# Hnrnpm (Heterogeneous nuclear ribonucleoprotein M) in Rattus norvegicus

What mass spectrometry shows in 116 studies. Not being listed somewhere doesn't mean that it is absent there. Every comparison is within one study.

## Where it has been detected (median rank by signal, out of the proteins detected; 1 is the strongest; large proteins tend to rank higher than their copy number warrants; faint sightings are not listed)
* oligodendrocyte precursor cells  no. 18 of 3400 (1 study)
* spermatocytes  no. 22 of 4300 (1 study)
* R28 cells  no. 28 of 4200 (1 study)
* heart primordium  no. 42 of 7200 (1 study)
* spermatids  no. 37 of 4200 (1 study)
* primitive heart tube  no. 63 of 7100 (1 study)
* Sertoli cells  no. 50 of 4400 (1 study)
* INS-1 cells  no. 56 of 5000 (1 study)
* thymus  no. 67 of 3800 (1 study)
* INS-1 832/13 cells  no. 84 of 3200 (1 study)
* ovary  no. 79 of 2400 (1 study)
* INS-1E cells  no. 130 of 6300 (2 studies, 96 to 170)
* cardiomyocyte-neuron co-culture  no. 120 of 2500 (1 study)
* RCS cells  no. 140 of 3400 (1 study)
* spleen  no. 130 of 2600 (1 study)
* neurointermediate lobe of pituitary  no. 240 of 7400 (2 studies, 190 to 290)
* ependymal cells  no. 99 of 1100 (1 study)
* NR8383 macrophages  no. 120 of 1300 (1 study)
* NR8383 cells  no. 230 of 3700 (2 studies, 130 to 320)
* cultured neuronal cells  no. 300 of 6300 (1 study)
* atrial cardiomyocytes  no. 250 of 4400 (1 study)
* prostate  no. 240 of 3900 (1 study)
* testis  no. 210 of 3000 (4 studies, 120 to 280)
* bone marrow mesenchymal stromal cells  no. 360 of 7300 (1 study)
* heart ventricle  no. 200 of 2100 (1 study)
* visual cortex  no. 190 of 1900 (1 study)
* C6 cells  no. 140 of 1100 (2 studies, 79 to 210)
* cerebellum molecular layer  no. 330 of 5100 (1 study)
* astrocytes  no. 240 of 2200 (2 studies, 210 to 280)
* lung  no. 380 of 5100 (3 studies, 280 to 430)
* colon  no. 240 of 1800 (1 study)
* medial prefrontal cortex  no. 370 of 4500 (1 study)
* lateral septum  no. 360 of 3800 (1 study)
* cardiomyocytes  no. 370 of 3500 (4 studies, 99 to 1000)
* retina  no. 140 of 520 (2 studies, 94 to 200)
* biotube graft  no. 260 of 1600 (1 study)
* cerebellar white matter  no. 540 of 4900 (1 study)
* glomerulus  no. 620 of 6200 (1 study)
* submandibular gland  no. 540 of 4700 (1 study)
* cortical neurons  no. 470 of 3300 (2 studies, 130 to 800)
* medial amygdala  no. 560 of 4500 (1 study)
* PC12 cells  no. 500 of 3600 (3 studies, 230 to 870)
* liver microtissues  no. 250 of 880 (1 study)
* left atrium  no. 640 of 5600 (1 study)
* frontal cortex  no. 650 of 5800 (2 studies, 300 to 1000)
* kidney tubules  no. 670 of 5900 (1 study)
* right atrium  no. 740 of 5700 (1 study)
* hippocampus  no. 690 of 4400 (9 studies, middle half 440 to 830)
* trigeminal ganglion  no. 730 of 4800 (1 study)
* liver  no. 610 of 3300 (13 studies, middle half 560 to 760)
* kidney  no. 690 of 4000 (6 studies, 450 to 980)
* neocortex  no. 630 of 3300 (1 study)
* periodontal ligament  no. 270 of 600 (1 study)
* bronchoalveolar lavage fluid  no. 390 of 1100 (1 study)
* heart  no. 670 of 3100 (12 studies, middle half 510 to 800)
* nucleus accumbens  no. 950 of 5900 (2 studies, 450 to 1500)
* heart left ventricle  no. 720 of 3300 (4 studies, 440 to 900)
* skeletal muscle  no. 670 of 2600 (2 studies, 520 to 810)
* brain  no. 790 of 3000 (8 studies, middle half 630 to 940)
* right ventricle  no. 920 of 3200 (2 studies, 610 to 1200)
* left ventricle  no. 1300 of 5400 (1 study)
* muscle  no. 790 of 1400 (1 study)
* spinal cord  no. 1700 of 5500 (4 studies, 780 to 2500)
* cardiac fibroblasts  no. 1300 of 2800 (1 study)
* spinal dorsal horn  no. 1200 of 1700 (1 study)
* primary hepatocytes  no. 1400 of 2200 (1 study)

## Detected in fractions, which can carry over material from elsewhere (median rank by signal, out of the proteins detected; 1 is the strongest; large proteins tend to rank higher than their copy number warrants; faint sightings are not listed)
* INS-1E cells, nucleus  no. 18 of 9300 (1 study)
* spermatids, manchette  no. 33 of 1700 (1 study)
* cardiomyocytes, membranes and myofilaments  no. 81 of 1500 (1 study)
* cultured neuronal cells, culture medium  no. 130 of 2900 (1 study)
* forebrain, nucleus  no. 70 of 850 (1 study)
* L6 myoblasts, membranes  no. 230 of 6200 (1 study)
* INS-1E cells, membranes  no. 460 of 9300 (1 study)
* liver, microsomes  no. 540 of 5400 (1 study)
* cultured neurons, membranes  no. 410 of 2300 (1 study)
* PC12 cells, culture medium  no. 390 of 1600 (2 studies, 350 to 440)
* NCI-H358 cells in decellularized lung scaffold, extracellular matrix extract (Homo sapiens with Rattus norvegicus)  no. 820 of 3000 (1 study)
* frontal cortex, synaptosomes  no. 1300 of 6700 (1 study)

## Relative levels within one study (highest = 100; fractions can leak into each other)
* left atrium 100, right atrium 89, right ventricle 47, left ventricle 43
* spleen 100, testis 69, lung 41, liver 40, down to skeletal muscle 12
* testis 100, lung 48, kidney 43, skeletal muscle 28
* testis 100, liver 54, kidney 50, brain 43
* fractions of INS-1E cells: nucleus 100, whole 7, membranes 3, cytoplasm 1

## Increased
* MCAO with 7 days reperfusion vs sham — right cerebral cortex of adult rats — 2.7-fold (n=4)
* MCAO with 14 days reperfusion vs sham — right cerebral cortex of adult rats — 2.6-fold (n=4)
* 15 days vs day of myocardial infarction, untreated — heart tissue of rats — 2-fold (n=3)
* pork protein diet vs casein diet — liver of male Sprague-Dawley rats — 1.7-fold (n=10)

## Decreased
* VAMP7 knockout vs wild type — secreted proteins in the culture medium of rat PC12 cells — 5.7-fold (n=3)
* ATG5 knockout vs wild type — rat PC12 cells (total cell lysate) — 1.8-fold (n=3)

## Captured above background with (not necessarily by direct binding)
* AKAP2 immunoprecipitation vs control IgG — anti-AKAP2 immunoprecipitations from primary rat cardiac fibroblasts — quantified only in AKAP2 IP (n=3)
* Flag-TSC22D1 pull-down vs Flag vector control, both at 2 mM glucose — anti-FLAG pull-downs from rat INS-1E cells transfected with Flag-TSC22D1 or empty Flag vector vs anti-FLAG pull-downs from rat INS-1E cells transfected with empty Flag vector — 29-fold (n=3)
* PDE3A1-mCherry pull-down vs mCherry alone — RFP-Trap pull-downs from neonatal rat ventricular myocytes — 3.8-fold (n=3)
* PDE3A2-mCherry pull-down vs mCherry alone — RFP-Trap pull-downs from neonatal rat ventricular myocytes — 2.5-fold (n=3)

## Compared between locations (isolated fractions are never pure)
* cardiac fibroblasts vs cardiomyocytes — Rattus norvegicus — 1.7-fold lower (n=3)
* cytoplasm vs total lysate — Rattus norvegicus INS-1E cells — 20-fold lower (n=3)
* membrane fraction vs total lysate — Rattus norvegicus INS-1E cells — 3.1-fold lower (n=3)
* nucleus vs total lysate — Rattus norvegicus INS-1E cells — 11-fold higher (n=3)
* left atrium vs left ventricle — heart tissue of rats — 2.3-fold higher (n=3)
* liver vs brain — Rattus norvegicus — 2.1-fold higher (n=8, technical repeats)
* skeletal muscle vs liver, both fresh frozen — Rattus norvegicus — 2.2-fold lower (n=4)
* right atrium vs right ventricle — heart tissue of rats — 1.9-fold higher (n=3)
* testis vs liver, both fresh frozen — Rattus norvegicus — 2.7-fold higher (n=4)
* testis vs kidney — Rattus norvegicus — 2.4-fold higher (n=4)
* testis vs liver — Rattus norvegicus — 1.8-fold higher (n=3)

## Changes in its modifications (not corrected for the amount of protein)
* S535 phosphorylation (Q62826): hyperosmotic stress vs untreated — differentiated rat L6 myotubes — 2-fold higher (n=3)
* S578 phosphorylation (Q62826): DNP vs untreated — differentiated rat L6 myotubes — 4.8-fold lower (n=4)
* S578 phosphorylation (Q62826): aripiprazole vs untreated — differentiated rat L6 myotubes — 3.2-fold lower (n=4)
* S578 phosphorylation (Q62826): AICAR and A-769662 vs untreated — differentiated rat L6 myotubes — 2.4-fold lower (n=3)
* S578 phosphorylation (Q62826): hyperosmotic stress vs untreated — differentiated rat L6 myotubes — 2.2-fold higher (n=3)